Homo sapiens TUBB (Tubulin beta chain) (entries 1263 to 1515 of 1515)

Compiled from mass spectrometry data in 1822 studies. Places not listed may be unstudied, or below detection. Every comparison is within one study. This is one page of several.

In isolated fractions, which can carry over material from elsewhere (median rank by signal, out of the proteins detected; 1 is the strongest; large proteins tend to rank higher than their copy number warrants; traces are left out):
SK-N-AS cells, plasma membrane [#350 of 4400 (1 study)]
HCT116 cells, culture medium [#270 of 2500 (1 study)]
seminal plasma, extracellular vesicles [#260 of 2200 (1 study)]
angular gyrus, Sarkosyl-soluble fraction [#350 of 4000 (1 study)]
3D bone model, culture medium [#260 of 2300 (1 study)]
myeloma plasma cells, cell surface [#250 of 2000 (1 study)]
786-O cells, extracellular vesicles [#150 of 690 (1 study)]
lung fibroblasts, extracellular matrix [#160 of 850 (1 study)]
fibroblasts, virions (human cytomegalovirus with Homo sapiens) [#110 of 400 (1 study)]
frontal cortex, high-speed pellet [#190 of 1100 (1 study)]
saliva, extracellular vesicles [#150 of 660 (1 study)]
1411H cells, culture medium [#180 of 990 (1 study)]
Expi293F cells, ribosomes [#120 of 410 (1 study)]
spinal microtissues, culture medium [#170 of 830 (1 study)]
cardiac progenitor cells, extracellular vesicles [#180 of 960 (2 studies, 140 to 220)]
MIA PaCa-2 cells, culture medium [#300 of 2500 (3 studies, 260 to 740)]
palmar fascia, decellularized extracellular matrix [#120 of 430 (1 study)]
pancreatic cancer cell lines, culture medium [#330 of 2900 (2 studies, 27 to 620)]
ASC52telo cells, extracellular vesicles [#370 of 3700 (1 study)]
K562 cells, mitochondria soluble fraction [#290 of 2200 (1 study)]
melanoma cells, 40S ribosomal subunits [#130 of 460 (1 study)]
amniotic epithelial cells, culture medium [#190 of 890 (1 study)]
substantia nigra, neuromelanin granules [#270 of 1800 (1 study)]
HEK293F cells, sucrose cushion pellet [#300 of 2000 (1 study)]
liver, low-speed pellet [#400 of 3600 (1 study)]
HPDE H6c7 cells, culture medium [#150 of 510 (1 study)]
THP-1 macrophages, lipid droplets [#270 of 1600 (1 study)]
glioblastoma cells, culture medium [#330 of 2400 (1 study)]
MCF10A cells, extracellular vesicles [#220 of 1000 (3 studies, 74 to 240)]
NCI-H2081 cells, culture medium [#260 of 1400 (1 study)]
spinal cord, synaptoneurosomes [#530 of 5500 (1 study)]
A431 cells, culture medium [#250 of 1100 (1 study)]
aorta, heparin cation exchange peak [#320 of 1900 (1 study)]
frontal cortex, aggregate-depleted supernatant [#300 of 1500 (1 study)]
HUVEC, culture medium [#420 of 3100 (1 study)]
cingulate gyrus, sarkosyl-insoluble fraction [#260 of 1100 (1 study)]
retina, lysis buffer extract [#520 of 4400 (1 study)]
skin, amyloid fibril extract [#340 of 1900 (1 study)]
H3255 cells, culture medium [#230 of 840 (1 study)]
prefrontal cortex, large extracellular vesicles [#260 of 1100 (1 study)]
dental pulp stem cells, culture medium [#390 of 2300 (1 study)]
induced pluripotent stem cells, culture medium [#320 of 1600 (1 study)]
pancreatic stellate cells, cell surface [#340 of 1800 (1 study)]
HCC4006 cells, culture medium [#240 of 850 (1 study)]
cerebral cortex, synaptoneurosomes [#610 of 5400 (1 study)]
HS-5 cells, culture medium [#360 of 1900 (1 study)]
stem cells from human exfoliated deciduous teeth, culture medium [#400 of 2100 (1 study)]
retina, RIPA buffer extract [#600 of 4600 (1 study)]
SW480 cells, culture medium [#650 of 5100 (1 study)]
H2228 cells, culture medium [#340 of 1300 (1 study)]
cancer-associated fibroblasts, culture medium [#440 of 2300 (2 studies, 86 to 800)]
white matter, extracellular vesicles [#570 of 3500 (1 study)]
fibroblasts, culture medium [#350 of 1300 (1 study)]
substantia nigra pars compacta, neuromelanin granules [#330 of 1200 (1 study)]
liver, RIPA-soluble fraction [#460 of 2200 (1 study)]
K562 cells, NP-40-soluble fraction [#800 of 5400 (1 study)]
lung cancer cell lines, culture medium [#700 of 4100 (1 study)]
lung, extracellular vesicles [#470 of 1800 (1 study)]
colorectal cancer cell lines, culture medium [#770 of 4100 (1 study)]
K562 cells, lysosomes [#750 of 3700 (1 study)]
LS1034 cells, culture medium [#960 of 5700 (1 study)]
liver, microsomes [#790 of 3800 (1 study)]
RKO cells, culture medium [#610 of 2200 (1 study)]
angular gyrus, sarkosyl-insoluble fraction [#1300 of 7500 (1 study)]
HEK293 cells, Sarkosyl-soluble fraction [#930 of 3300 (1 study)]
HEK293 cells, chromatin [#1200 of 4500 (1 study)]
metastatic melanoma tissue, extracellular vesicles [#1700 of 6000 (1 study)]

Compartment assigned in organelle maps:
cytosol [HFFF2 cells, HEK293 cells, SGBS adipocytes, SGBS preadipocytes, THP-1 cells, iNeurons, CFBE41o- cells, A549 cells]
cytoplasm [MRC-5 cells, fibroblasts, HCT116 cells]
dense cytosol [MRC-5 cells, fibroblasts]

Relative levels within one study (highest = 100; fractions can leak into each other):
bone cancer cell lines 100, haematopoietic and lymphoid cancer cell lines 97, kidney cancer cell lines 85, skin cancer cell lines 80, down to large intestine cancer cell lines 43
hepatic stellate cells 100, liver sinusoidal endothelial cells 69, Kupffer cells 38, hepatocytes 25
induced pluripotent stem cells 100, HT-29 cells 59, RKO cells 41
BEL-1 cells cell surface 100, REH cells cell surface 91, EBV B lymphoblastoid cells cell surface 91, TOM-1 cells cell surface 79, down to SUP-B15 cells cell surface 33
adipose-derived mesenchymal stromal cells extracellular vesicles 100, dermal fibroblasts extracellular vesicles 98, adipose-derived mesenchymal stromal cells culture medium 7
RPMI-7951 cells 100, SH-4 cells 85, SK-MEL-1 cells 82, G-361 cells 75, down to A375 cells 49
MDA-MB-231 cells extracellular vesicles 100, MDA-MB-453 cells extracellular vesicles 74, ZR-75 cells extracellular vesicles 35, MCF7 cells extracellular vesicles 27
COR-L24 cells 100, SU.86.86 cells 50, TT cells 21, KYSE-270 cells 21
HFE cells 100, MKN cells 93, NUGC cells 33
SNU-387 cells 100, HLE cells 65, Hep3B cells 65, HLF cells 57, down to HuH-6 cells 33
A431 cells 100, K562 cells 72, NCI-H2030 cells 68, NCI-H1975 cells 64, down to BLM cells 36
SW1990 cells 100, Panc 10.05 cells 68, MIA PaCa-2 cells 54, HPAC cells 35, down to AsPC-1 cells 20
SNU-387 cells 100, PH5CH-LTm cells 73, HLE cells 66, Hep3B cells 66, down to Huh-6 cells 33
NCI-H23 cells culture medium 100, NCI-H1437 cells culture medium 44, NCI-H1975 cells culture medium 39
PANC-1 cells 100, PANC-1 and stellate cell co-culture 71, pancreatic stellate cells 26
PANC-1 and stellate cell co-culture 100, PANC-1 cells 88, pancreatic stellate cells 22
SK-OV-3 cells 100, KURAMOCHI cells 94, JHOC-5 cells 72, IGROV1 cells 69, down to NIH:OVCAR-3 cells 49
bone marrow reticulocytes 100, reticulocytes 17
gastric tumor tissue immune cells 100, gastric tumor stroma 82, gastric tumor tissue 45
fractions of DiFi cells: extracellular vesicles 100
fractions of HEK293T cells: whole 100, microsomes 73, SEC61b-positive ER membrane vesicles 36
fractions of aorta: anion exchange late peak 100, whole extract 68, heparin cation exchange peak 32
fractions of MDA-MB-231 cells: small extracellular vesicles 100, motile vesicles 52, blebbisomes 47, large extracellular vesicles 16

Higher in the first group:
EBV infection (4 days) vs uninfected [primary B cells isolated from human peripheral blood and cultured]: 2× (n=3)
EBV infection (7 days) vs uninfected [primary B cells isolated from human peripheral blood and cultured]: 2.2× (n=3)
EBV infection (14 days) vs uninfected [primary B cells isolated from human peripheral blood and cultured]: 2.1× (n=3)
EBV infection (28 days) vs uninfected [primary B cells isolated from human peripheral blood and cultured]: 2× (n=3)
activated platelet-rich plasma vs platelet-poor plasma [blood plasma fractions of elderly patients after depletion of abundant proteins]: 21× (n=32)
bone marrow (immature) reticulocytes vs circulating reticulocytes [human bone marrow reticulocytes vs human circulating reticulocytes isolated from peripheral blood]: 5.6× (n=4)
BT-549 triple-negative breast cancer cells vs non-tumorigenic MCF-10A cells [human BT-549 breast cancer cells vs human MCF-10A breast epithelial cells]: 1.6× (n=9)
SARS-CoV-2 infection (24 h) vs mock [human Calu-3 cells]: 2.7× (n=3)
development group (neonates and infants) vs children and adults [brain microvessels isolated from post-mortem human cortex]: 1.6× (n=10)
day 43 vs day 0 of differentiation [human cerebral organoids derived from stem cells]: 1.6× (n=4)
day 70 vs day 0 of differentiation [human cerebral organoids derived from stem cells]: 1.9× (n=4)
day 120 vs day 0 of differentiation [human cerebral organoids derived from stem cells]: 1.7× (n=4)
neurons vs neural progenitor cells [cortical neurons differentiated from human induced pluripotent stem cells vs neural progenitor cells differentiated from human induced pluripotent stem cells]: 1.6× (n=6)
cortical organoids (BrainPhys medium) vs undifferentiated iPSCs [10-week cortical organoids differentiated from human induced pluripotent stem cells vs human induced pluripotent stem cells (UCLiOO017-A-1 line)]: 1.6× (n=3)
P2 + P5 peptides vs untreated [secreted proteins in serum-free culture supernatant of primary human dermal fibroblasts]: quantified only in P2+P5 peptides (n=3)
14 days of differentiation (PBS) vs undifferentiated [human neural stem cells differentiated in culture for 14 days vs human neural stem cells in culture]: 1.6× (n=3)
GTPBP8 knockout vs wild type [mitochondria isolated from human HEK293 cells]: 2.3× (n=3)
HNF4A DNA-binding domain deletion vs wild type, at day 9 [hepatic progenitor cells (day 9 of differentiation) derived from human embryonic stem cells]: 1.6× (n=4)
HNF4A DNA-binding domain deletion vs wild type, at day 16 [immature hepatocytes (day 16 of differentiation) derived from human embryonic stem cells]: 1.9× (n=4)
Zika virus infection vs mock, in empty-vector control cells [human Huh7.5 hepatoma cells transduced with lentivirus]: 1.9× (n=4)
dengue virus 2 infection vs mock, in empty-vector control cells [human Huh7.5 hepatoma cells transduced with lentivirus]: 1.7× (n=5)
day 10 vs day 0 of neuronal differentiation [H9 human embryonic stem cells differentiating into induced neurons by NGN2 induction]: 1.4× (n=2)
day 12 vs day 0 of neuronal differentiation [H9 human embryonic stem cells differentiating into induced neurons by NGN2 induction]: 1.6× (n=2)
9 days of differentiation vs undifferentiated iPSCs [human iPSC-derived NGN2-induced glial-free excitatory neurons (igNeurons) differentiated from iPSCs]: 2.3× (n=3)
day 40 neurons vs undifferentiated iPSCs [human iPSC-derived NGN2-induced glial-free excitatory neurons (igNeurons) differentiated from iPSCs]: 2.2× (n=3)
day 7 of neuronal induction vs undifferentiated iPSCs [human iPSC-derived cells carrying doxycycline-inducible NGN2, cultured feeder-free]: 2.6× (n=3)
day 14 of neuronal induction vs undifferentiated iPSCs [human iPSC-derived cells carrying doxycycline-inducible NGN2, cultured feeder-free]: 2.6× (n=3)
JC polyomavirus infection (day 21) vs mock infection [small extracellular vesicles from the supernatant of human iPSC-derived astrocytes]: 1.5× (n=4)
JC polyomavirus infection (day 28) vs mock infection [small extracellular vesicles from the supernatant of human iPSC-derived astrocytes]: 1.7× (n=4)
TNFα and IL-1β stimulation (14 days) vs unstimulated [small extracellular vesicles from the supernatant of human iPSC-derived astrocytes]: 1.6× (n=5)
day 7 of neuronal differentiation vs undifferentiated iPSCs [human KOLF2.1J iPSCs differentiated into neurons in culture]: 2× (n=5)
day 10 of neuronal differentiation vs undifferentiated iPSCs [human KOLF2.1J iPSCs differentiated into neurons in culture]: 3.4× (n=5)
day 14 of neuronal differentiation vs undifferentiated iPSCs [human KOLF2.1J iPSCs differentiated into neurons in culture]: 4.5× (n=5)
day 21 of neuronal differentiation vs undifferentiated iPSCs [human KOLF2.1J iPSCs differentiated into neurons in culture]: 3.8× (n=5)
day 28 of neuronal differentiation vs undifferentiated iPSCs [human KOLF2.1J iPSCs differentiated into neurons in culture]: 3.6× (n=5)
day 5 vs day 0 of doxycycline-induced NGN3 differentiation [human NGN3-inducible iPSC-derived neurons (NGN3m line) differentiated in culture]: 1.9× (n=3)
day 34 vs day 22 of differentiation [kidney organoids differentiated from human induced pluripotent stem cells]: 2.5× (n=3)
HFrEF without right ventricular dysfunction vs non-failing donor hearts [left ventricular myocardium of human hearts]: 2.5× (n=10)
HFrEF with right ventricular dysfunction vs non-failing donor hearts [left ventricular myocardium of human hearts]: 2.9× (n=10)
LNCaP prostate cancer cells vs benign RWPE-1 cells, both in MEM [human LNCaP prostate cancer cells vs human RWPE-1 benign prostate epithelial cells]: 1.7× (n=3)
CL1-5 cell line vs CL1-0 cell line [membrane proteins from human lung adenocarcinoma cell lines]: 1.9× (n=3)
MDA-MB-231 triple-negative breast cancer cells vs non-tumorigenic MCF-10A cells [human MDA-MB-231 breast cancer cells vs human MCF-10A breast epithelial cells]: 1.9× (n=9)
formalin-fixed paraffin-embedded vs fresh frozen preservation [WHO grade I meningioma tumour tissue from patients]: 2.3× (n=8)
day 21 neural stem cells vs day 0 iPSCs [3D neural stem cell spheroids derived from human SBAD2 iPSCs by neural induction vs human SBAD2 induced pluripotent stem cells]: 2.2× (n=5)
acinar cell carcinoma vs normal [formalin-fixed paraffin-embedded pancreas tissue from people]: 2.6× (n=9)
pancreatoblastoma vs normal [formalin-fixed paraffin-embedded pancreas tissue from people]: 4.1× (n=9)
pancreatic ductal adenocarcinoma vs normal [formalin-fixed paraffin-embedded pancreas tissue from people]: 3.2× (n=9)
PC3 prostate cancer cells vs benign RWPE-1 cells, both in MEM [human PC3 prostate cancer cells vs human RWPE-1 benign prostate epithelial cells]: 2.2× (n=3)
cisplatin-induced drug-resistant cells vs parental [single human PC3 prostate cancer cells]: 3.7× (n=72)
48 h after enzymatic dissociation vs undissociated monolayer [human induced pluripotent stem cell-derived retinal pigment epithelium monolayers]: 1.6× (n=3)
HFrEF without right ventricular dysfunction vs non-failing donor hearts [right ventricular myocardium of human hearts]: 2.7× (n=10)
HFrEF with right ventricular dysfunction vs non-failing donor hearts [right ventricular myocardium of human hearts]: 2.9× (n=10)
keloid scar vs adjacent normal skin [normal skin tissue adjacent to keloid scars from patients]: 2.6× (n=6)
Sertoli cell only syndrome vs obstructive azoospermia with normal spermatogenesis [formalin-fixed paraffin-embedded testis biopsies from men with azoospermia]: 11× (n=9)
type B3 thymoma vs type A thymoma [human thymus tissue]: 2.7× (n=5)
IFN-γ (24 h) vs untreated control at 24 h [human U-2 OS osteosarcoma cells]: 1.7× (n=3)

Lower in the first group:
dBET6-resistant vs parental [human A1847 ovarian cancer cells]: 1.7× (n=4)
severe calcific aortic stenosis vs non-stenotic controls [aortic valve tissue from human patients]: 1.6× (n=9)
ARDS vs healthy control [sorted CD14++CD16- classical blood monocytes of adults]: 3.5× (n=4)
adipogenic differentiation (14 days) vs undifferentiated [human bone marrow-derived mesenchymal stromal cells expanded in culture]: 2.6× (n=5)
everolimus vs DMSO [CT5-3hTERT cancer-associated fibroblast spheroids]: 1.6× (n=3)
FBL knockdown vs scrambled control, 96 h [cultured human cells]: 1.4× (n=3)
STM METTL3 inhibitor vs DMSO [cultured human cells]: 1.4× (n=4)
120 days of differentiation vs undifferentiated stem cells [human neocortex-derived neuroepithelial stem cell cultures]: 2.3× (n=2)
rosiglitazone vs solvent control [adipocytes differentiated in culture from stromal vascular fraction cells of human subcutaneous adipose tissue]: 2× (n=7)
TXNIP knockout vs non-targeting control [serum-free conditioned medium (secretome) of human DLD1 colorectal cancer cells]: 1.3× (n=3)
orthochromatic stage vs polychromatophilic stage [FACS-sorted erythroid cells from in vitro differentiation of human CD34+ hematopoietic stem and progenitor cells]: 2.2× (n=4)
CSC-enriched spheroids in serum-free 3D culture vs adherent parental cells in serum-containing medium [human HCT116 colorectal cancer cells]: 2.2× (n=3)
day 12 of HC3X differentiation vs day 0 undifferentiated [human induced pluripotent stem cells undergoing hepatogenic differentiation]: 1.9× (n=4)
day 20 of HC3X differentiation vs day 0 undifferentiated [human induced pluripotent stem cells undergoing hepatogenic differentiation]: 1.8× (n=4)
HCMV infection (72 h) vs mock, in ZAP knockout cells [human HFF-1 foreskin fibroblasts]: 1.5× (n=4)
MG132 (from 2 h after infection) vs no MG132, in vaccinia virus infection at 12 h [human HFFF-TERT fibroblasts]: 1.3× (n=3)
day 7 vs day 0 of differentiation [human imBMEP-A immortalized bone marrow erythroid progenitor cells]: 2.6× (n=8)
induced hepatocytes vs iPSCs, both control [induced hepatocytes differentiated from human iPSCs in culture vs human induced pluripotent stem cells]: 1.5× (n=5)
day 4 of differentiation vs day 0 iPSCs [human Ff-I01 iPSCs differentiated into hepatocyte-like cells in 2D culture]: 1.5× (n=2)
day 7 of differentiation vs day 0 iPSCs [human Ff-I01 iPSCs differentiated into hepatocyte-like cells in 2D culture]: 2.3× (n=3)
day 9 of differentiation vs day 0 iPSCs [human Ff-I01 iPSCs differentiated into hepatocyte-like cells in 2D culture]: 1.9× (n=3)
day 11 of differentiation vs day 0 iPSCs [human Ff-I01 iPSCs differentiated into hepatocyte-like cells in 2D culture]: 1.9× (n=3); this study has 3 more such comparisons
TGF-β1 (72 h) vs untreated [culture medium of human kidney PDGFRβ+ mesenchymal cells]: 1.4× (n=3)
differentiation day 3 (72 h) vs proliferating myoblasts (day -1) [immortalized human KM155C25 skeletal muscle satellite cells]: 1.7× (n=3)
differentiation day 4 (96 h) vs proliferating myoblasts (day -1) [immortalized human KM155C25 skeletal muscle satellite cells]: 1.9× (n=3)
hepatocellular carcinoma vs intrahepatic cholangiocarcinoma on normal liver [fresh-frozen tumour tissue from patients with liver or bile duct cancers]: 2.2× (n=6)
severe alcohol-related hepatitis vs alcohol-related cirrhosis [RIPA-insoluble protein fraction of human liver tissue]: 1.7× (n=11)
3T3-L1A-derived extracellular vesicles (2 µg/ml, 48 h) vs untreated [human MCF-7 breast cancer cells]: 2.2× (n=9)
100 nM crenolanib vs DMSO control [extracellular vesicles secreted by human MOLM-14 acute myeloid leukemia cells]: 1.7× (n=3)
10 nM crenolanib plus 50 nM HPI-1 vs DMSO control [extracellular vesicles secreted by human MOLM-14 acute myeloid leukemia cells]: 1.6× (n=3)
interferon gamma (M1 polarisation) vs M-CSF-only control [surface proteins of human monocyte-derived macrophages differentiated in culture from CD14+ blood monocytes]: 3× (n=2)
interleukin-4 (M2a polarisation) vs M-CSF-only control [surface proteins of human monocyte-derived macrophages differentiated in culture from CD14+ blood monocytes]: 2.6× (n=2)
TGFb1 (20 ng/ml, 5 h) vs untreated, both with control siRNA [conditioned medium of immortalized Duchenne muscular dystrophy human myotubes]: 1.8× (n=3)
wheldone (1 µM, 24 h) vs DMSO [human OVCAR3 ovarian cancer cells]: 1.6× (n=3)
day 59 duct-like organoids vs day 13 pancreatic progenitors [pancreatic cells differentiated in vitro from human embryonic stem cell line HUES8]: 1.7× (n=3)
5 uM brequinar (24 h) vs DMSO [human PaTu-8902 pancreatic cancer cells]: 1.7× (n=3)
500 nM brequinar (7 days) vs DMSO [human PaTu-8902 pancreatic cancer cells]: 2.2× (n=3)
5 uM brequinar (7 days) vs DMSO [human PaTu-8902 pancreatic cancer cells]: 2.3× (n=3)
prostate cancer (all five grades pooled) vs benign prostatic hyperplasia [prostate tissue from men after radical prostatectomy]: 1.9× (n=5)
10 µM TBBPS vs DMSO (4 days) [in vitro differentiated human SGBS adipocytes]: 1.7× (n=4)
rosiglitazone vs DMSO (8 days) [in vitro differentiated human SGBS adipocytes]: 1.6× (n=3)
10 µM TBBPS vs DMSO (8 days) [in vitro differentiated human SGBS adipocytes]: 1.8× (n=4)
10 µM TCBPS vs DMSO (8 days) [in vitro differentiated human SGBS adipocytes]: 1.7× (n=4)
MZ1-resistant vs parental [human SUM159 breast cancer cells]: 1.6× (n=4)
oxaliplatin vs untreated, both with OGT knockdown [human SW620 colorectal cancer cells]: 1.6× (n=3)
TNF plus cycloheximide (24 h) vs before treatment [culture supernatant of human THP-1 cells]: 1.9× (n=4)
PMA-differentiated M0 macrophages vs undifferentiated THP-1 monocytes [PMA-differentiated human THP-1 macrophages vs human THP-1 cells]: 1.9× (n=3)
squamous cell carcinoma vs basal cell carcinoma [tumour interstitial fluid from human skin tumour biopsies]: 2.9× (n=7)
reconditioning with whole blood vs decellularized [tissue-engineered human veins]: 1.4× (n=15)
osteoblastic vs osteolytic prostate cancer bone metastasis [decalcified lumbar vertebral cancellous bone from human cadavers]: 1.5× (n=14)
TA shRNA knockdown vs no knockdown, both with doxycycline for 9 days [human WaGa Merkel cell carcinoma cells]: 2.2× (n=3)

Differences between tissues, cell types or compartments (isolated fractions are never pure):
anion exchange late peak vs protein extract [guanidine-HCl extracts of thoracic aortic aneurysm tissue from patients]: 1.9× higher (n=3)
EV-rich SEC fraction vs bulk protein SEC fraction [Homo sapiens ascites]: 7.1× higher (n=12)
nucleus vs cytosol, resting cells [Homo sapiens CD4+ T cells]: 5.8× lower (n=3)
membrane/organelle fraction vs cytosol, resting cells [Homo sapiens CD4+ T cells]: 4× lower (n=3)
artery vs adjacent parenchyma, non-demented control [Homo sapiens]: 2.2× lower (n=4)
DCX-YFP positive vs negative cells, time point 2 [FACS-sorted cells from human cerebral organoids carrying a DCX-YFP reporter]: 2.5× higher (n=3)
nucleus vs cytoplasm in mock-infected cells [Homo sapiens cultured cells]: 4.6× lower (n=4)
supermeres vs extracellular vesicle pellet, 2D culture [conditioned medium of human DiFi colorectal cancer cells]: 3.2× lower (n=3)
supermeres vs extracellular vesicle pellet, 3D culture [conditioned medium of human DiFi colorectal cancer cells]: 3× lower (n=3)
heavy EVs vs small EVs [conditioned medium of human DiFi colorectal cancer cells grown in a 3D hollow-fiber bioreactor]: quantified only in Small EVs (n=4)
non-vesicular fraction vs small EVs [conditioned medium of human DiFi colorectal cancer cells grown in a 3D hollow-fiber bioreactor]: quantified only in Small EVs (n=4)
FOXJ1-positive vs FOXJ1-negative epithelium [laser-microdissected epithelial cells from human fallopian tube lesions and high-grade serous carcinoma]: 1.5× higher (n=25)
nuclear vs cytoplasmic fraction, mock-infected [Homo sapiens foreskin fibroblasts]: 9.1× lower (n=3)
tumor cell regions vs cancer-associated fibroblast regions [Homo sapiens]: 1.8× lower (n=3)
nuclear fraction vs cytoplasmic fraction [Homo sapiens HEK293F cells]: 9.1× lower (n=4)
hepatic stellate cells vs hepatocytes [Homo sapiens]: 3.3× higher (n=3)
HepG2 cells vs PH5CH hepatocytes [Homo sapiens]: 1.6× lower (n=3)
HT-29 cells vs iPSCs [Homo sapiens]: 1.7× lower (n=3)
Huh-7 Lunet hepatoma cells vs HEK293 cells [Homo sapiens]: 2.4× lower (n=4)
neurites vs somata, wild-type ZNF804A [Homo sapiens iPSC-derived cortical neurons]: 1.8× higher (n=5)
KURAMOCHI vs OVSAHO cells [Homo sapiens]: 1.7× higher (n=6)
KURAMOCHI vs NIHOVCAR3 cells [Homo sapiens]: 1.9× higher (n=6)
CD44-negative GLAST-negative oligodendrocyte-like cells vs CD44-positive GLAST-positive astrocyte-like cells [sorted cells of the IDH1-mutant astrocytoma-derived line LGG275 after growth factor withdrawal]: 1.7× higher (n=3)
liver sinusoidal endothelial cells vs hepatocytes [Homo sapiens]: 2.2× higher (n=3)
low-density vs normal-density neutrophils, both after surgery [Homo sapiens]: 3.2× higher (n=4)
MDA-MB-231 exosomes vs MCF7 exosomes [Homo sapiens extracellular vesicles]: 3.2× higher (n=4)
MoVes vs small EVs [extracellular vesicles from human MDA-MB-231 breast cancer cells]: 1.9× lower (n=3)
MDA-MB-453 exosomes vs MCF7 exosomes [Homo sapiens extracellular vesicles]: 2.6× higher (n=4)
monocytes vs CD8+ T cells [Homo sapiens]: 1.5× higher (n=4)
nucleus vs whole cell input [human neural stem cells]: 1.9× lower (n=4)
nucleus vs cytosol [human neural stem cells]: 1.9× lower (n=4)
RKO cells vs iPSCs [Homo sapiens]: 2.5× lower (n=3)
SCC-25 cells vs HSC-6 cells [Homo sapiens]: 1.5× lower (n=3)
small extracellular vesicles vs cell lysate [human SW480 colorectal cancer cells]: 3.5× lower (n=3)
large extracellular vesicles vs cell lysate [human SW480 colorectal cancer cells]: 2.6× lower (n=3)
small extracellular vesicles vs cell lysate [human SW620 colorectal cancer cells]: 1.9× lower (n=3)

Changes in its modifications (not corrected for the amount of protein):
K252 ubiquitination (GlyGly on lysine) (P07437): serpinc1 overexpression vs control lentivirus [human HepG2 cells stably transduced with lentivirus]: 2.4× lower (n=3)
K58 acetylation (P07437): KANSL2 knockout vs wild type [human JJN3 multiple myeloma cells]: 1.5× lower (n=4)
K58 ubiquitylation (GlyGly on lysine) (P07437): atrial fibrillation vs sinus rhythm [left atrial appendage tissue of patients undergoing cardiac valve surgery]: 9.3× higher (n=3)
S40 phosphorylation (P07437): USP7 inhibitor (4 h) vs untreated [human retinal pigment epithelial cells]: 1.8× higher (n=2)
S48 phosphorylation (P07437): copanlisib plus subasumstat (24 h) vs vehicle control (24 h) [human pancreatic ductal adenocarcinoma cells]: 2.2× higher (n=3)
T285 phosphorylation (P07437): 10% serum (10 min) vs untreated [human ML-1 cells]: 3.9× lower (n=4)
T285 phosphorylation (P07437): USP7 inhibitor (2 h) vs untreated [human retinal pigment epithelial cells]: 4.1× higher (n=3)
T285 phosphorylation (P07437): USP7 inhibitor (4 h) vs untreated [human retinal pigment epithelial cells]: 6.7× higher (n=2)
T290 phosphorylation (P07437): USP7 inhibitor (2 h) vs untreated [human retinal pigment epithelial cells]: 3.5× higher (n=3)
T290 phosphorylation (P07437): USP7 inhibitor (4 h) vs untreated [human retinal pigment epithelial cells]: 5.8× higher (n=2)
T290 phosphorylation (P07437): okadaic acid vs untreated [human retinal pigment epithelial cells]: 1.6× higher (n=3)
T55 phosphorylation (P07437): USP7 inhibitor (2 h) vs untreated [human retinal pigment epithelial cells]: 1.8× higher (n=3)
T55 phosphorylation (P07437): USP7 inhibitor (4 h) vs untreated [human retinal pigment epithelial cells]: 2.9× higher (n=2)
T55 phosphorylation (P07437): DYRK1A(WT)-SFB overexpression vs parental [human RPE-1 retinal pigment epithelial cells]: 1.5× lower (n=4)
Y340 phosphotyrosine (P07437): pirtobrutinib vs DMSO in wild-type BTK cells [human TMD8 lymphoma cells expressing BTK]: 1.3× higher (n=2)
Y50 tyrosine phosphorylation (P07437): CSK inhibitor (15 min) vs DMSO [human TMD8 B-cell lymphoma cells]: 1.6× lower (n=3)
Y50 tyrosine phosphorylation (P07437): CSK inhibitor (120 min) vs DMSO [human TMD8 B-cell lymphoma cells]: 2× lower (n=3)